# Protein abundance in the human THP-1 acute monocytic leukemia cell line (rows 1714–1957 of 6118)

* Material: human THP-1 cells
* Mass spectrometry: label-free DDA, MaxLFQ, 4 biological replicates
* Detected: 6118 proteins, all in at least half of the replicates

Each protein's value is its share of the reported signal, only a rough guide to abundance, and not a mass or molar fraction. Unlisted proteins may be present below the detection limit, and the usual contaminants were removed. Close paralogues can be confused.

1714. CCDC6, Coiled-coil domain-containing protein 6 — 80 ppm
1715. AP2M1, AP-2 complex subunit mu — 80 ppm
1716. BTK, Tyrosine-protein kinase BTK — 80 ppm
1717. RTF1, RNA polymerase-associated protein RTF1 homolog — 80 ppm
1718. SNX6, Sorting nexin-6 — 80 ppm
1719. GOLGA3, Golgin subfamily A member 3 — 80 ppm
1720. ARSB, Arylsulfatase B — 80 ppm
1721. LARP4B, La-related protein 4B — 80 ppm
1722. FAF1, FAS-associated factor 1 — 80 ppm
1723. PRKAR1A, cAMP-dependent protein kinase type I-alpha regulatory subunit — 80 ppm
1724. LPCAT1, Lysophosphatidylcholine acyltransferase 1 — 79 ppm
1725. ACOX1, Peroxisomal acyl-coenzyme A oxidase 1 — 79 ppm
1726. H2AC21, Histone H2A type 2-B — 79 ppm, found in 2 of 4
1727. ALDH16A1, Aldehyde dehydrogenase family 16 member A1 — 79 ppm
1728. PWP2, Periodic tryptophan protein 2 homolog — 79 ppm
1729. CTSA, Lysosomal protective protein — 79 ppm
1730. UBQLN1, Ubiquilin-1 — 79 ppm
1731. DNAJC2, DnaJ homolog subfamily C member 2 — 79 ppm
1732. POR, NADPH--cytochrome P450 reductase — 79 ppm
1733. NDUFS6, NADH dehydrogenase [ubiquinone] iron-sulfur protein 6, mitochondrial — 79 ppm
1734. RRP1B, Ribosomal RNA processing protein 1 homolog B — 79 ppm
1735. DHX38, Pre-mRNA-splicing factor ATP-dependent RNA helicase PRP16 — 79 ppm
1736. RBM6, RNA-binding protein 6 — 79 ppm
1737. LSM4, U6 snRNA-associated Sm-like protein LSm4 — 79 ppm
1738. UPF2, Regulator of nonsense transcripts 2 — 78 ppm
1739. PSMB6, Proteasome subunit beta type-6 — 78 ppm
1740. SNX27, Sorting nexin-27 — 78 ppm
1741. UBA3, NEDD8-activating enzyme E1 catalytic subunit — 78 ppm
1742. H1-0, Histone H1.0 — 78 ppm
1743. WDFY4, WD repeat- and FYVE domain-containing protein 4 — 78 ppm
1744. TLN2, Talin-2 — 78 ppm
1745. ASF1B, Histone chaperone ASF1B — 78 ppm
1746. NOC2L, Nucleolar complex protein 2 homolog — 78 ppm
1747. OSBP, Oxysterol-binding protein 1 — 78 ppm
1748. MGST3, Glutathione S-transferase 3, mitochondrial — 78 ppm
1749. LRRC8C, Volume-regulated anion channel subunit LRRC8C — 78 ppm
1750. CCDC12, Coiled-coil domain-containing protein 12 — 78 ppm
1751. GOLGA2, Golgin subfamily A member 2 — 78 ppm
1752. SPN, Leukosialin — 78 ppm
1753. NMI, N-myc-interactor — 78 ppm
1754. FBN2, Fibrillin-2 — 78 ppm
1755. CHID1, Chitinase domain-containing protein 1 — 78 ppm
1756. WDR3, WD repeat-containing protein 3 — 78 ppm
1757. PML, Protein PML — 78 ppm
1758. TACC3, Transforming acidic coiled-coil-containing protein 3 — 77 ppm
1759. PXK, PX domain-containing protein kinase-like protein — 77 ppm
1760. ADGRE5, Adhesion G protein-coupled receptor E5 — 77 ppm
1761. SPART, Spartin — 77 ppm
1762. DDX20, Probable ATP-dependent RNA helicase DDX20 — 77 ppm
1763. NT5C2, Cytosolic purine 5'-nucleotidase — 77 ppm
1764. STAG2, Cohesin subunit SA-2 — 77 ppm
1765. WDR77, Methylosome protein WDR77 — 77 ppm
1766. NLN, Neurolysin, mitochondrial — 77 ppm
1767. ARHGAP4, Rho GTPase-activating protein 4 — 77 ppm
1768. STK26, Serine/threonine-protein kinase 26 — 77 ppm
1769. TDRD7, Tudor domain-containing protein 7 — 77 ppm
1770. NDUFA10, NADH dehydrogenase [ubiquinone] 1 alpha subcomplex subunit 10, mitochondrial — 76 ppm
1771. SEC11A, Signal peptidase complex catalytic subunit SEC11A — 76 ppm
1772. DICER1, Endoribonuclease Dicer — 76 ppm
1773. NDUFV3, NADH dehydrogenase [ubiquinone] flavoprotein 3, mitochondrial — 76 ppm
1774. GINS3, DNA replication complex GINS protein PSF3 — 76 ppm
1775. HIBCH, 3-hydroxyisobutyryl-CoA hydrolase, mitochondrial — 76 ppm
1776. UFM1, Ubiquitin-fold modifier 1 — 76 ppm
1777. TXNDC9, Thioredoxin domain-containing protein 9 — 76 ppm
1778. SEC24D, Protein transport protein Sec24D — 76 ppm
1779. BPNT1, 3'(2'),5'-bisphosphate nucleotidase 1 — 76 ppm
1780. ELF1, ETS-related transcription factor Elf-1 — 76 ppm
1781. CRNKL1, Crooked neck-like protein 1 — 76 ppm
1782. MARCKS, Myristoylated alanine-rich C-kinase substrate — 76 ppm
1783. TMEM33, Transmembrane protein 33 — 76 ppm
1784. ISG20L2, Interferon-stimulated 20 kDa exonuclease-like 2 — 76 ppm
1785. OXSR1, Serine/threonine-protein kinase OSR1 — 76 ppm
1786. ATP2B4, Plasma membrane calcium-transporting ATPase 4 — 76 ppm
1787. ELP1, Elongator complex protein 1 — 76 ppm
1788. MRPS9, Small ribosomal subunit protein uS9m — 76 ppm
1789. FRYL, Protein furry homolog-like — 76 ppm
1790. CHTOP, Chromatin target of PRMT1 protein — 76 ppm
1791. NUDCD1, NudC domain-containing protein 1 — 76 ppm
1792. SPC24, Kinetochore protein Spc24 — 76 ppm
1793. CBL, E3 ubiquitin-protein ligase CBL — 76 ppm
1794. MESD, LRP chaperone MESD — 75 ppm
1795. SNRPE, Small nuclear ribonucleoprotein E — 75 ppm
1796. PAF1, RNA polymerase II-associated factor 1 homolog — 75 ppm
1797. POLR1C, DNA-directed RNA polymerases I and III subunit RPAC1 — 75 ppm
1798. AAAS, Aladin — 75 ppm
1799. TPP1, Tripeptidyl-peptidase 1 — 75 ppm
1800. ACSF2, Medium-chain acyl-CoA ligase ACSF2, mitochondrial — 75 ppm
1801. THOC5, THO complex subunit 5 — 75 ppm
1802. LY75, Lymphocyte antigen 75 — 75 ppm
1803. PDXK, Pyridoxal kinase — 75 ppm
1804. LSM14A, Protein LSM14 homolog A — 75 ppm
1805. UBE2O, (E3-independent) E2 ubiquitin-conjugating enzyme — 75 ppm
1806. GUSB, Beta-glucuronidase — 75 ppm
1807. BROX, BRO1 domain-containing protein BROX — 75 ppm
1808. DHX16, Pre-mRNA-splicing factor ATP-dependent RNA helicase DHX16 — 75 ppm
1809. AK4, Adenylate kinase 4, mitochondrial — 75 ppm
1810. DGKZ, Diacylglycerol kinase zeta — 75 ppm
1811. RPL38, Large ribosomal subunit protein eL38 — 75 ppm
1812. DACH1, Dachshund homolog 1 — 74 ppm
1813. HNRNPLL, Heterogeneous nuclear ribonucleoprotein L-like — 74 ppm
1814. LEMD2, LEM domain-containing protein 2 — 74 ppm
1815. NIPBL, Nipped-B-like protein — 74 ppm
1816. NXF1, Nuclear RNA export factor 1 — 74 ppm
1817. SMARCB1, SWI/SNF-related matrix-associated actin-dependent regulator of chromatin subfamily B member 1 — 74 ppm
1818. BOD1L1, Biorientation of chromosomes in cell division protein 1-like 1 — 74 ppm
1819. GALNT2, Polypeptide N-acetylgalactosaminyltransferase 2 — 74 ppm
1820. ACTR1B, Beta-centractin — 74 ppm
1821. PDCL3, Phosducin-like protein 3 — 74 ppm
1822. ZMYM3, Zinc finger MYM-type protein 3 — 74 ppm
1823. NOP14, Nucleolar protein 14 — 74 ppm
1824. LIMA1, LIM domain and actin-binding protein 1 — 74 ppm
1825. PDCD6, Programmed cell death protein 6 — 74 ppm
1826. COPZ1, Coatomer subunit zeta-1 — 74 ppm
1827. MCCC1, Methylcrotonoyl-CoA carboxylase subunit alpha, mitochondrial — 74 ppm
1828. TELO2, Telomere length regulation protein TEL2 homolog — 74 ppm
1829. ACBD3, Golgi resident protein GCP60 — 74 ppm
1830. ROCK1, Rho-associated protein kinase 1 — 73 ppm
1831. PMVK, Phosphomevalonate kinase — 73 ppm
1832. PIGT, GPI-anchor transamidase component PIGT — 73 ppm
1833. RAB32, Ras-related protein Rab-32 — 73 ppm
1834. CSNK2A2, Casein kinase II subunit alpha' — 73 ppm
1835. PPP1R8, Nuclear inhibitor of protein phosphatase 1 — 73 ppm
1836. SEC62, Translocation protein SEC62 — 73 ppm
1837. NDUFA8, NADH dehydrogenase [ubiquinone] 1 alpha subcomplex subunit 8 — 73 ppm
1838. SMPD4, Sphingomyelin phosphodiesterase 4 — 73 ppm
1839. TONSL, Tonsoku-like protein — 73 ppm
1840. LARS2, Leucine--tRNA ligase, mitochondrial — 73 ppm
1841. COPS7B, COP9 signalosome complex subunit 7b — 73 ppm
1842. DCTPP1, dCTP pyrophosphatase 1 — 73 ppm
1843. PPP1R12A, Protein phosphatase 1 regulatory subunit 12A — 73 ppm
1844. DNAJA3, DnaJ homolog subfamily A member 3, mitochondrial — 73 ppm
1845. PCYT2, Ethanolamine-phosphate cytidylyltransferase — 73 ppm
1846. FOXK1, Forkhead box protein K1 — 73 ppm
1847. ANO6, Anoctamin-6 — 73 ppm
1848. SRI, Sorcin — 73 ppm
1849. ARPC5L, Actin-related protein 2/3 complex subunit 5-like protein — 73 ppm
1850. PDLIM7, PDZ and LIM domain protein 7 — 73 ppm
1851. CUTA, Protein CutA — 72 ppm
1852. UCK2, Uridine-cytidine kinase 2 — 72 ppm
1853. IPO11, Importin-11 — 72 ppm
1854. PPP2R2A, Serine/threonine-protein phosphatase 2A 55 kDa regulatory subunit B alpha isoform — 72 ppm
1855. AHCYL1, S-adenosylhomocysteine hydrolase-like protein 1 — 72 ppm
1856. SPAG5, Sperm-associated antigen 5 — 72 ppm
1857. ROCK2, Rho-associated protein kinase 2 — 72 ppm
1858. SCAF4, SR-related and CTD-associated factor 4 — 72 ppm
1859. NOC3L, Nucleolar complex protein 3 homolog — 72 ppm
1860. NAPRT, Nicotinate phosphoribosyltransferase — 72 ppm
1861. FKBP9, Peptidyl-prolyl cis-trans isomerase FKBP9 — 72 ppm
1862. CDK12, Cyclin-dependent kinase 12 — 72 ppm
1863. CLASP1, CLIP-associating protein 1 — 72 ppm
1864. NIPSNAP2, Protein NipSnap homolog 2 — 71 ppm
1865. PCYT1A, Choline-phosphate cytidylyltransferase A — 71 ppm
1866. SLC16A1, Monocarboxylate transporter 1 — 71 ppm
1867. FDFT1, Squalene synthase — 71 ppm
1868. PSMB9, Proteasome subunit beta type-9 — 71 ppm
1869. GOLPH3, Golgi phosphoprotein 3 — 71 ppm
1870. HSPA14, Heat shock 70 kDa protein 14 — 71 ppm
1871. MTOR, Serine/threonine-protein kinase mTOR — 71 ppm
1872. ATP6V1G1, V-type proton ATPase subunit G 1 — 71 ppm
1873. THOC1, THO complex subunit 1 — 71 ppm
1874. BCAS2, Pre-mRNA-splicing factor SPF27 — 71 ppm
1875. TMED5, Transmembrane emp24 domain-containing protein 5 — 71 ppm
1876. CNOT9, CCR4-NOT transcription complex subunit 9 — 71 ppm
1877. HK1, Hexokinase-1 — 71 ppm
1878. MAP2K2, Dual specificity mitogen-activated protein kinase kinase 2 — 71 ppm
1879. ZNF326, DBIRD complex subunit ZNF326 — 71 ppm
1880. STX7, Syntaxin-7 — 71 ppm
1881. WDFY1, WD repeat and FYVE domain-containing protein 1 — 71 ppm
1882. LNPEP, Leucyl-cystinyl aminopeptidase — 71 ppm
1883. MRPS22, Small ribosomal subunit protein mS22 — 71 ppm
1884. PDXDC1, Pyridoxal-dependent decarboxylase domain-containing protein 1 — 71 ppm
1885. NUP188, Nucleoporin NUP188 — 71 ppm
1886. NIFK, MKI67 FHA domain-interacting nucleolar phosphoprotein — 70 ppm
1887. EPS15L1, Epidermal growth factor receptor substrate 15-like 1 — 70 ppm
1888. NPM3, Nucleoplasmin-3 — 70 ppm
1889. PIK3R4, Phosphoinositide 3-kinase regulatory subunit 4 — 70 ppm
1890. CHMP1A, Charged multivesicular body protein 1a — 70 ppm
1891. CPOX, Oxygen-dependent coproporphyrinogen-III oxidase, mitochondrial — 70 ppm
1892. GOT1, Aspartate aminotransferase, cytoplasmic — 70 ppm
1893. ARFGAP2, ADP-ribosylation factor GTPase-activating protein 2 — 70 ppm
1894. LAMTOR5, Ragulator complex protein LAMTOR5 — 70 ppm
1895. RAB35, Ras-related protein Rab-35 — 70 ppm
1896. URB1, Nucleolar pre-ribosomal-associated protein 1 — 70 ppm
1897. ACSL1, Long-chain-fatty-acid--CoA ligase 1 — 70 ppm
1898. XPO4, Exportin-4 — 70 ppm
1899. DDX56, Probable ATP-dependent RNA helicase DDX56 — 70 ppm
1900. POFUT1, GDP-fucose protein O-fucosyltransferase 1 — 70 ppm
1901. PREB, Guanine nucleotide-exchange factor SEC12 — 70 ppm
1902. DAP3, Small ribosomal subunit protein mS29 — 70 ppm
1903. CSTF2T, Cleavage stimulation factor subunit 2 tau variant — 70 ppm
1904. YTHDF3, YTH domain-containing family protein 3 — 70 ppm
1905. LACTB2, Endoribonuclease LACTB2 — 69 ppm
1906. DDRGK1, DDRGK domain-containing protein 1 — 69 ppm
1907. MRPS27, Small ribosomal subunit protein mS27 — 69 ppm
1908. MPST, 3-mercaptopyruvate sulfurtransferase — 69 ppm
1909. STAM, Signal transducing adapter molecule 1 — 69 ppm
1910. FIP1L1, Pre-mRNA 3'-end-processing factor FIP1 — 69 ppm
1911. TRIR, Telomerase RNA component interacting RNase — 69 ppm
1912. EHD4, EH domain-containing protein 4 — 69 ppm
1913. BPTF, Nucleosome-remodeling factor subunit BPTF — 69 ppm
1914. BCL2L13, Bcl-2-like protein 13 — 69 ppm
1915. CLTB, Clathrin light chain B — 69 ppm
1916. STIM1, Stromal interaction molecule 1 — 69 ppm
1917. RREB1, Ras-responsive element-binding protein 1 — 69 ppm
1918. USP9X, Ubiquitin carboxyl-terminal hydrolase 9X — 69 ppm
1919. NDUFAB1, Acyl carrier protein, mitochondrial — 68 ppm
1920. CCNT1, Cyclin-T1 — 68 ppm
1921. PPP6C, Serine/threonine-protein phosphatase 6 catalytic subunit — 68 ppm
1922. NDC80, Kinetochore protein NDC80 homolog — 68 ppm
1923. NDUFA6, NADH dehydrogenase [ubiquinone] 1 alpha subcomplex subunit 6 — 68 ppm
1924. ANKHD1, Ankyrin repeat and KH domain-containing protein 1 — 68 ppm
1925. NIBAN1, Protein Niban 1 — 68 ppm
1926. GIT2, ARF GTPase-activating protein GIT2 — 68 ppm
1927. SKIC3, Superkiller complex protein 3 — 68 ppm
1928. SEPTIN11, Septin-11 — 68 ppm
1929. USP48, Ubiquitin carboxyl-terminal hydrolase 48 — 68 ppm
1930. TERF2IP, Telomeric repeat-binding factor 2-interacting protein 1 — 68 ppm
1931. ZPR1, Zinc finger protein ZPR1 — 67 ppm
1932. CCDC124, Coiled-coil domain-containing protein 124 — 67 ppm
1933. AASDHPPT, L-aminoadipate-semialdehyde dehydrogenase-phosphopantetheinyl transferase — 67 ppm
1934. TRIM33, E3 ubiquitin-protein ligase TRIM33 — 67 ppm
1935. AKAP8, A-kinase anchor protein 8 — 67 ppm
1936. TM9SF4, Transmembrane 9 superfamily member 4 — 67 ppm
1937. MTX2, Metaxin-2 — 67 ppm
1938. TBC1D5, TBC1 domain family member 5 — 67 ppm
1939. EMD, Emerin — 67 ppm
1940. POLRMT, DNA-directed RNA polymerase, mitochondrial — 67 ppm
1941. INPPL1, Phosphatidylinositol 3,4,5-trisphosphate 5-phosphatase 2 — 67 ppm
1942. KPNA6, Importin subunit alpha-7 — 67 ppm
1943. ARMC6, Armadillo repeat-containing protein 6 — 67 ppm
1944. BTAF1, TATA-binding protein-associated factor 172 — 67 ppm
1945. NCOA5, Nuclear receptor coactivator 5 — 67 ppm
1946. NOC4L, Nucleolar complex protein 4 homolog — 67 ppm
1947. EIF2B2, Translation initiation factor eIF2B subunit beta — 67 ppm
1948. COPS5, COP9 signalosome complex subunit 5 — 66 ppm
1949. PPIP5K2, Inositol hexakisphosphate and diphosphoinositol-pentakisphosphate kinase 2 — 66 ppm
1950. PTPRJ, Receptor-type tyrosine-protein phosphatase eta — 66 ppm
1951. PNPO, Pyridoxine-5'-phosphate oxidase — 66 ppm
1952. ABHD10, Palmitoyl-protein thioesterase ABHD10, mitochondrial — 66 ppm
1953. NMD3, 60S ribosomal export protein NMD3 — 66 ppm
1954. CBX1, Chromobox protein homolog 1 — 66 ppm
1955. SMAP, Small acidic protein — 66 ppm
1956. PPIL4, Peptidyl-prolyl cis-trans isomerase-like 4 — 66 ppm
1957. EXOC5, Exocyst complex component 5 — 66 ppm